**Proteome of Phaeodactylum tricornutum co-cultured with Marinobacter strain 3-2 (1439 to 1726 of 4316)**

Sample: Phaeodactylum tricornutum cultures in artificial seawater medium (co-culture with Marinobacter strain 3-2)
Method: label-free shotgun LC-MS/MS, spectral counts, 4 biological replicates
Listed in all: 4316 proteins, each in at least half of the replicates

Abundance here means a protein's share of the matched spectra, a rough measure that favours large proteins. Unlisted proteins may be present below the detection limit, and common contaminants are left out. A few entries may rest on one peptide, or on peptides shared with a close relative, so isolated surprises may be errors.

gene_or_accession	protein	organism	amount (ppm)	seen_in
Phatr3_EG00344.p1			180	4/4
Phatr3_J27735.p1	Predicted protein {ECO:0000313		180	4/4
Phatr3_J48302.p1	Predicted protein {ECO:0000313		180	4/4
Phatr3_J9231.p1	Predicted protein {ECO:0000313		180	4/4
Phatr3_J43081.p1	Predicted protein {ECO:0000313		180	4/4
Phatr3_J267.p1	Predicted protein {ECO:0000313		180	4/4
Phatr3_J32031.p1	Predicted protein {ECO:0000313		180	4/4
AP4MU	Predicted protein {ECO:0000313		180	4/4
Phatr3_J44643.p1	Predicted protein {ECO:0000313		180	4/4
Phatr3_J33885.p1	Predicted protein {ECO:0000313		180	4/4
Phatr3_EG02271.p1	Predicted protein {ECO:0000313		180	4/4
Phatr3_J45227.p1	Predicted protein {ECO:0000313		180	4/4
Phatr3_EG00870.p1			180	4/4
Phatr3_J46285.p1	Predicted protein {ECO:0000313		180	4/4
Phatr3_J45894.p1	Predicted protein {ECO:0000313		180	4/4
Phatr3_J48338.p1	Predicted protein {ECO:0000313		180	4/4
Phatr3_J26948.p1	Predicted protein {ECO:0000313		180	4/4
Phatr3_J11883.p1			180	4/4
rps11	Small ribosomal subunit protein uS11c	Phaeodactylum tricornutum	180	4/4
Phatr3_J37164.p1	Predicted protein {ECO:0000313		180	4/4
Phatr3_J44546.p1	Predicted protein {ECO:0000313		180	4/4
Phatr3_draftJ1166.p1	Peptidyl-prolyl cis-trans isomerase {ECO:0000256		180	4/4
Phatr3_EG00786.p1			180	4/4
Phatr3_J13662.p1	Predicted protein {ECO:0000313		170	4/4
Phatr3_J14735.p1	Predicted protein {ECO:0000313		170	4/4
Phatr3_J12031.p1	Predicted protein {ECO:0000313		170	4/4
Phatr3_J42774.p1	Predicted protein {ECO:0000313		170	4/4
Phatr3_J9157.p1			170	4/4
Phatr3_EG01512.p1			170	4/4
Phatr3_J49838.p1	Predicted protein {ECO:0000313		170	4/4
Phatr3_J14990.p1	Predicted protein {ECO:0000313		170	4/4
Phatr3_J47099.p1	Predicted protein {ECO:0000313		170	4/4
Phatr3_J49771.p1	Phosphoinositide phospholipase C {ECO:0000256		170	4/4
Phatr3_J43983.p1	Predicted protein {ECO:0000313		170	4/4
Phatr3_J11288.p1	Predicted protein {ECO:0000313		170	4/4
FBPC2	Plastidic inositol phosphatase {ECO:0000313		170	4/4
Phatr3_EG02306.p1	Predicted protein {ECO:0000313		170	4/4
Phatr3_EG02082.p1	Predicted protein {ECO:0000313		170	4/4
Phatr3_J4025.p1	Predicted protein {ECO:0000313		170	4/4
Phatr3_EG00619.p1			170	4/4
Phatr3_J49154.p1	Predicted protein {ECO:0000313		170	4/4
2785631156	Ga0264245_2429 isocitrate lyase	Marinobacter sp.	170	4/4
Phatr3_J42276.p1	Predicted protein {ECO:0000313		170	4/4
Phatr3_J42574.p1	Predicted protein {ECO:0000313		170	4/4
Phatr3_J16827.p1	Predicted protein {ECO:0000313		170	4/4
ADY18506.1	NADH dehydrogenase subunit 7 (mitochondrion)	Phaeodactylum tricornutum	170	4/4
Phatr3_J44341.p1	Predicted protein {ECO:0000313		170	4/4
Phatr3_J48293.p1	Predicted protein {ECO:0000313		170	4/4
Phatr3_J16606.p1	Predicted protein {ECO:0000313		170	4/4
Phatr3_J45516.p1	Predicted protein {ECO:0000313		170	4/4
Phatr3_J49647.p1	Predicted protein {ECO:0000313		170	4/4
Phatr3_J26363.p1	Predicted protein {ECO:0000313		170	4/4
rps19	Small ribosomal subunit protein uS19c	Phaeodactylum tricornutum	170	4/4
Phatr3_J14646.p1	Predicted protein {ECO:0000313		170	4/4
Phatr3_J47520.p1	Predicted protein {ECO:0000313		170	4/4
Phatr3_J10261.p1	Predicted protein {ECO:0000313		170	4/4
Phatr3_J49779.p1	Predicted protein {ECO:0000313		170	4/4
Phatr3_J41928.p1	Ubiquitin carboxyl-terminal hydrolase {ECO:0000256		170	4/4
Phatr3_J50388.p1	Predicted protein {ECO:0000313		170	4/4
Phatr3_J8185.p1	Predicted protein {ECO:0000313		170	4/4
Phatr3_J49212.p1	Predicted protein {ECO:0000313		170	4/4
Phatr3_J8720.p1	Predicted protein {ECO:0000313		170	4/4
HSP40A	Chaperone, dnaj-like protein {ECO:0000313		170	4/4
Phatr3_J43556.p1	Predicted protein {ECO:0000313		170	4/4
Phatr3_J573.p1	Predicted protein {ECO:0000313		170	4/4
Phatr3_J45385.p1	Predicted protein {ECO:0000313		170	4/4
Phatr3_EG02547.p1	Predicted protein {ECO:0000313		170	4/4
Phatr3_J45990.p1	Predicted protein {ECO:0000313		170	4/4
Phatr3_J51271.p1	Peptidyl-prolyl cis-trans isomerase {ECO:0000256		170	4/4
Phatr3_J9267.p1	Peptidyl-prolyl cis-trans isomerase {ECO:0000256		170	4/4
Phatr3_J51460.p1			170	4/4
Phatr3_EG02390.p1	Predicted protein {ECO:0000313		170	4/4
Phatr3_J34898.p1	Predicted protein {ECO:0000313		170	4/4
Phatr3_J16375.p1	Pyrroline-5-carboxylate reductase {ECO:0000313		170	4/4
Phatr3_J34632.p1	Predicted protein {ECO:0000313		170	4/4
Phatr3_J43302.p1	Predicted protein {ECO:0000313		160	4/4
Phatr3_J11373.p1	Predicted protein {ECO:0000313		160	4/4
Phatr3_J50770.p1	Predicted protein {ECO:0000313		160	4/4
Phatr3_J34422.p1	Predicted protein {ECO:0000313		160	4/4
YP_874489.1	hypothetical protein PhtrCp132 (chloroplast)	Phaeodactylum tricornutum	160	4/4
Phatr3_J48730.p1	Predicted protein {ECO:0000313		160	4/4
Phatr3_J12140.p1	Predicted protein {ECO:0000313		160	4/4
rps12	Small ribosomal subunit protein uS12c	Phaeodactylum tricornutum	160	4/4
Phatr3_J48233.p1	Predicted protein {ECO:0000313		160	4/4
Phatr3_J45995.p1	Predicted protein {ECO:0000313		160	4/4
Phatr3_J50545.p1	Predicted protein {ECO:0000313		160	4/4
Phatr3_J48085.p1	Predicted protein {ECO:0000313		160	4/4
Phatr3_J14096.p1	Predicted protein {ECO:0000313		160	4/4
Phatr3_J35513.p1	Predicted protein {ECO:0000313		160	4/4
Phatr3_J20007.p1	Proteasome subunit beta type {ECO:0000256		160	4/4
Phatr3_J12121.p1	Predicted protein {ECO:0000313		160	4/4
Phatr3_J42247.p1	Predicted protein {ECO:0000313		160	4/4
GLO_1	Glyoxalase {ECO:0000313		160	4/4
Phatr3_J50480.p1	Predicted protein {ECO:0000313		160	4/4
CUL1_3	CULlin protein 1 {ECO:0000313		160	4/4
Phatr3_J21789.p1	T-complex protein 1 subunit gamma {ECO:0000256		160	4/4
Phatr3_EG00797.p1			160	4/4
Phatr3_J49876.p1	Predicted protein {ECO:0000313		160	4/4
Phatr3_J50026.p1	Predicted protein {ECO:0000313		160	4/4
Phatr3_J14915.p1	Predicted protein {ECO:0000313		160	4/4
Phatr3_J42457.p1	Predicted protein {ECO:0000313		160	4/4
CBS	Cystathionine beta-synthase {ECO:0000256		160	4/4
Phatr3_EG02670.p1	Predicted protein {ECO:0000313		160	4/4
Phatr3_J12894.p1			160	4/4
Phatr3_J44050.p1	Predicted protein {ECO:0000313		160	4/4
Phatr3_J42998.p1			160	4/4
Phatr3_J18911.p1	Aspartate--ammonia ligase {ECO:0000313		160	4/4
Phatr3_J42758.p1			160	4/4
Phatr3_J13150.p1	Predicted protein {ECO:0000313		160	4/4
Phatr3_J16693.p1	Predicted protein {ECO:0000313		160	4/4
GLRX1	Glutaredoxin {ECO:0000313		160	4/4
Phatr3_J5873.p1	Predicted protein {ECO:0000313		160	4/4
Phatr3_J47496.p1	Predicted protein {ECO:0000313		160	4/4
Phatr3_J45008.p1	Predicted protein {ECO:0000313		160	4/4
rpl27	Large ribosomal subunit protein bL27c	Phaeodactylum tricornutum	160	4/4
GALE1	UDP-glucose 4-epimerase {ECO:0000313		160	4/4
2785632616	Ga0264245_3889 predicted porin	Marinobacter sp.	160	4/4
Phatr3_J43801.p1			160	4/4
GALK1	Galactokinase {ECO:0000313		160	4/4
Phatr3_J8451.p1	Predicted protein {ECO:0000313		160	4/4
Phatr3_J34270.p1	Predicted protein {ECO:0000313		160	4/4
Phatr3_EG02577.p1			160	4/4
Phatr3_EG02347.p1	Predicted protein {ECO:0000313		160	4/4
Phatr3_J54787.p1	UDP-glucose:glycoprotein glucosyltransferase {ECO:0000313		160	4/4
Phatr3_J38067.p1	Predicted protein {ECO:0000313		160	4/4
Phatr3_J35876.p1	Predicted protein {ECO:0000313		160	4/4
Phatr3_J47951.p1	Predicted protein {ECO:0000313		160	4/4
DYN1	Predicted protein {ECO:0000313		160	4/4
Phatr3_J15806.p1	Pds-like3, phytoene desaturase-like protein {ECO:0000313		160	4/4
Phatr3_J27240.p1			160	4/4
Phatr3_EG02406.p1	Predicted protein {ECO:0000313		160	4/4
Phatr3_J9035.p1	Glutaredoxin {ECO:0000256		160	4/4
Phatr3_J43954.p1	Predicted protein {ECO:0000313		160	4/4
Phatr3_J15495.p1	Glucokinase {ECO:0000313		160	4/4
Phatr3_J12674.p1	Predicted protein {ECO:0000313		160	4/4
Phatr3_J7988.p1	Predicted protein {ECO:0000313		160	4/4
rpl18	Large ribosomal subunit protein uL18c	Phaeodactylum tricornutum	160	4/4
Phatr3_J3262.p1	Predicted protein {ECO:0000313		160	4/4
Phatr3_J28620.p1	Predicted protein {ECO:0000313		160	4/4
Phatr3_J16073.p1	Predicted protein {ECO:0000313		160	4/4
Phatr3_J14412.p1	Predicted protein {ECO:0000313		160	4/4
Phatr3_J12544.p1	Predicted protein {ECO:0000313		160	4/4
Phatr3_EG02276.p1	Predicted protein {ECO:0000313		160	4/4
Phatr3_J1874.p1	Predicted protein {ECO:0000313		160	4/4
Phatr3_EG02456.p1	Serine/threonine-protein phosphatase {ECO:0000256		160	4/4
rpl23	Large ribosomal subunit protein uL23c	Phaeodactylum tricornutum	160	4/4
Phatr3_J47970.p1	Predicted protein {ECO:0000313		160	4/4
Phatr3_J30898.p1			160	4/4
Phatr3_J46656.p1	Predicted protein {ECO:0000313		160	4/4
Phatr3_EG02408.p1	Predicted protein {ECO:0000313		160	4/4
Phatr3_EG02162.p1			160	4/4
Phatr3_J22027.p1	Predicted protein {ECO:0000313		160	4/4
Phatr3_J545.p1	Beta-glucosidase {ECO:0000313		160	4/4
Phatr3_J35154.p1	Predicted protein {ECO:0000313		160	4/4
Phatr3_J28833.p1			160	4/4
Phatr3_J18620.p1	Predicted protein {ECO:0000313		160	4/4
Phatr3_J50006.p1	Predicted protein {ECO:0000313		160	4/4
Phatr3_J46662.p1	Predicted protein {ECO:0000313		160	4/4
L-SD	L-serine ammonia-lyase {ECO:0000313		160	4/4
Phatr3_J52619.p1	Purine permease {ECO:0000313		160	4/4
Phatr3_J50825.p1			160	4/4
Phatr3_J46720.p1	Predicted protein {ECO:0000313		160	4/4
Phatr3_J6834.p1	Predicted protein {ECO:0000313		160	4/4
Phatr3_J49985.p1	Predicted protein {ECO:0000313		160	4/4
Phatr3_J43840.p1	Predicted protein {ECO:0000313		160	4/4
Phatr3_J42957.p1	Predicted protein {ECO:0000313		160	4/4
Phatr3_J50146.p1	Predicted protein {ECO:0000313		160	4/4
Phatr3_EG02659.p1	Predicted protein {ECO:0000313		160	4/4
Phatr3_J50120.p1	Predicted protein {ECO:0000313		160	4/4
Phatr3_J44302.p1	Predicted protein {ECO:0000313		160	4/4
Phatr3_J49710.p1	Predicted protein {ECO:0000313		160	4/4
PF2K1	Bifunctional 6-phosphofructo-2-kinase {ECO:0000313		150	4/4
Phatr3_J49081.p1	Predicted protein {ECO:0000313		150	4/4
Phatr3_J30810.p1	Predicted protein {ECO:0000313		150	4/4
Phatr3_J1391.p1	Predicted protein {ECO:0000313		150	4/4
Phatr3_J36403.p1	Predicted protein {ECO:0000313		150	4/4
CK1	Predicted protein {ECO:0000313		150	4/4
Phatr3_J44430.p1	Predicted protein {ECO:0000313		150	4/4
Phatr3_J36081.p1	Predicted protein {ECO:0000313		150	4/4
Phatr3_J15063.p1	Predicted protein {ECO:0000313		150	4/4
Phatr3_J47193.p1			150	4/4
Phatr3_J14294.p1	Predicted protein {ECO:0000313		150	4/4
Phatr3_J25298.p1	Predicted protein {ECO:0000313		150	4/4
Phatr3_J13107.p1	Predicted protein {ECO:0000313		150	4/4
Phatr3_J16891.p1	Predicted protein {ECO:0000313		150	4/4
Phatr3_J14191.p1	Predicted protein {ECO:0000313		150	4/4
Phatr3_EG02326.p1	Predicted protein {ECO:0000313		150	4/4
CAM1	Calmoduline {ECO:0000313		150	4/4
PCNA	Proliferating cell nuclear antigen {ECO:0000256		150	4/4
Phatr3_J44318.p1	N-terminal histone linker H1 {ECO:0000313		150	4/4
Phatr3_EG00448.p1			150	4/4
Phatr3_J46550.p1	Predicted protein {ECO:0000313		150	4/4
Phatr3_J49270.p1	Predicted protein {ECO:0000313		150	4/4
Phatr3_J37667.p1	Predicted protein {ECO:0000313		150	4/4
Phatr3_EG02375.p1	2-hydroxyacid dehydrogenase {ECO:0000313		150	4/4
LUT1-1	Lutein deficient 1-like protein {ECO:0000313		150	4/4
Phatr3_J31811.p1	Predicted protein {ECO:0000313		150	4/4
Phatr3_J48657.p1	Predicted protein {ECO:0000313		150	4/4
Phatr3_J40792.p1	Predicted protein {ECO:0000313		150	4/4
Phatr3_J45557.p1	Predicted protein {ECO:0000313		150	4/4
Phatr3_EG02656.p1	Predicted protein {ECO:0000313		150	4/4
Phatr3_J44873.p1	Predicted protein {ECO:0000313		150	4/4
Phatr3_J48190.p1	Predicted protein {ECO:0000313		150	4/4
Phatr3_EG00171.p1			150	4/4
Phatr3_J48859.p1	Predicted protein {ECO:0000313		150	4/4
Phatr3_J44015.p1	Predicted protein {ECO:0000313		150	4/4
PTRABX1	Predicted protein {ECO:0000313		150	4/4
psbE	Cytochrome b559 subunit alpha	Phaeodactylum tricornutum	150	4/4
Phatr3_J53939.p1	Proteasome alpha 1 subunit {ECO:0000313		150	4/4
Phatr3_J50544.p1	Predicted protein {ECO:0000313		150	4/4
Phatr3_J8686.p1	40S ribosomal protein S12 {ECO:0000256		150	4/4
Phatr3_draftJ1649.p1	Predicted protein {ECO:0000313		150	4/4
Phatr3_EG01290.p1			150	4/4
Phatr3_J46077.p1	Predicted protein {ECO:0000313		150	4/4
Phatr3_J11674.p1			150	4/4
Phatr3_J39940.p1	Predicted protein {ECO:0000313		150	4/4
Phatr3_J41645.p1	Predicted protein {ECO:0000313		150	4/4
GAPN	Glyceraldehyde-3-phosphate dehydrogenase {ECO:0000313		150	4/4
Phatr3_EG02320.p1	Predicted protein {ECO:0000313		150	4/4
Phatr3_J40467.p1	Predicted protein {ECO:0000313		150	4/4
Phatr3_J37749.p1	Predicted protein {ECO:0000313		150	4/4
Phatr3_J7969.p1	Predicted protein {ECO:0000313		150	4/4
VPS45	Predicted protein {ECO:0000313		150	4/4
Phatr3_J7528.p1	Predicted protein {ECO:0000313		150	4/4
Phatr3_J45016.p1	Predicted protein {ECO:0000313		150	4/4
TDH	L-threonine ammonia-lyase {ECO:0000313		150	4/4
GOS	Predicted protein {ECO:0000313		150	4/4
Phatr3_J9731.p1	Predicted protein {ECO:0000313		150	4/4
Phatr3_J17362.p1	Predicted protein {ECO:0000313		150	4/4
Phatr3_J47571.p1	Predicted protein {ECO:0000313		150	3/4
Phatr3_J36932.p1			150	4/4
Phatr3_J36198.p1	Predicted protein {ECO:0000313		150	4/4
Phatr3_J43671.p1	Predicted protein {ECO:0000313		150	4/4
Phatr3_EG02558.p1	Predicted protein {ECO:0000313		150	4/4
Phatr3_J44554.p1	Predicted protein {ECO:0000313		150	4/4
H3-1C	Histone H3 {ECO:0000256		140	4/4
Phatr3_J8802.p1	Predicted protein {ECO:0000313		140	4/4
Phatr3_J13789.p1	GTP:AMP phosphotransferase, mitochondrial {ECO:0000256		140	4/4
Phatr3_J42981.p1	Predicted protein {ECO:0000313		140	4/4
Phatr3_J47436.p1	Predicted protein {ECO:0000313		140	4/4
2785631144	Ga0264245_2417 TRAP-type mannitol/chloroaromatic compound transport system substrate-binding protein	Marinobacter sp.	140	4/4
Phatr3_J46257.p1	Predicted protein {ECO:0000313		140	4/4
Phatr3_J31963.p1	Predicted protein {ECO:0000313		140	4/4
Phatr3_J40988.p1	Enyol-coa hydratase {ECO:0000313		140	4/4
Phatr3_J46636.p1	Predicted protein {ECO:0000313		140	4/4
Phatr3_J40068.p1	Predicted protein {ECO:0000313		140	4/4
Phatr3_J10655.p1	Predicted protein {ECO:0000313		140	4/4
SUBI	Ubiquitin-like protein {ECO:0000313		140	4/4
Phatr3_J7208.p1	Predicted protein {ECO:0000313		140	4/4
2785631004	Ga0264245_2277 phosphate ABC transporter substrate-binding protein (PhoT family)	Marinobacter sp.	140	4/4
Phatr3_J11901.p1			140	3/4
Phatr3_J34028.p1	Predicted protein {ECO:0000313		140	4/4
Phatr3_J54958.p1	Prohibitin-like protein {ECO:0000313		140	4/4
Phatr3_J52268.p1	Lysophospholipase {ECO:0000313		140	4/4
Phatr3_J42529.p1	Predicted protein {ECO:0000313		140	4/4
Phatr3_J43770.p1	Predicted protein {ECO:0000313		140	4/4
Phatr3_J16168.p1	Predicted protein {ECO:0000313		140	4/4
Phatr3_J43760.p1	Predicted protein {ECO:0000313		140	4/4
Phatr3_EG02269.p1	Predicted protein {ECO:0000313		140	4/4
Phatr3_J54986.p1	Cell surface protein {ECO:0000313		140	4/4
Phatr3_J36840.p1	Predicted protein {ECO:0000313		140	4/4
Phatr3_J49119.p1	Predicted protein {ECO:0000313		140	4/4
Phatr3_J8717.p1	Serine hydroxymethyltransferase {ECO:0000256		140	3/4
Phatr3_J42501.p1	Predicted protein {ECO:0000313		140	4/4
Phatr3_J12808.p1	Amine oxidase {ECO:0000256		140	4/4
Phatr3_J48087.p1	Predicted protein {ECO:0000313		140	4/4
Phatr3_EG00615.p1			140	4/4
Phatr3_J46364.p1	Predicted protein {ECO:0000313		140	4/4
Phatr3_J49464.p1	Predicted protein {ECO:0000313		140	4/4
Phatr3_J11741.p1	Predicted protein {ECO:0000313		140	4/4
Phatr3_EG02035.p1			140	4/4
MS	Malate synthase {ECO:0000256		140	4/4
Phatr3_J13417.p1	Predicted protein {ECO:0000313		140	4/4
CREG1	Cellular repressor of e1a-stimulated gene-like protein {ECO:0000313		140	4/4
Phatr3_J13076.p1	Predicted protein {ECO:0000313		140	4/4
Phatr3_J39687.p1	Predicted protein {ECO:0000313		140	4/4
Phatr3_J13566.p1	Predicted protein {ECO:0000313		140	4/4
Phatr3_J12578.p1	Predicted protein {ECO:0000313		140	4/4
LHCR2	Protein fucoxanthin chlorophyll a/c protein {ECO:0000313		140	4/4
Phatr3_J16490.p1	Predicted protein {ECO:0000313		140	4/4
Phatr3_J15980.p1	Predicted protein {ECO:0000313		140	4/4
Phatr3_J46711.p1	Predicted protein {ECO:0000313		140	4/4
Phatr3_J46949.p1			140	4/4
Phatr3_EG02134.p1	Predicted protein {ECO:0000313		140	4/4
Phatr3_J36211.p1	Predicted protein {ECO:0000313		140	4/4
AP1MU	Predicted protein {ECO:0000313		140	4/4
Phatr3_J48947.p1	Glycylpeptide N-tetradecanoyltransferase {ECO:0000256		140	4/4
Phatr3_J44320.p1	Predicted protein {ECO:0000313		140	4/4